**SM 40:1;2O**

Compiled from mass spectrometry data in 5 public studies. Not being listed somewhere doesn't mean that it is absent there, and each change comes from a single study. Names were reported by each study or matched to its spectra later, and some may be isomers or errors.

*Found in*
  whole body (Haemonchus contortus) | 1 study
  HCT116 cells (Homo sapiens) | 1 study
  liver (Mus musculus) | 1 study
  adipose tissue (Mus musculus) | 1 study
  lung (Mus musculus) | 1 study

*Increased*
  serum of adult mice | whole-body Gclc knockout vs wild type, both tamoxifen-treated | 2.9x (n=4)
  human HCT 116 colon carcinoma cells | outer layer of 3D spheroid vs 2D monolayer | 2.1x (n=4)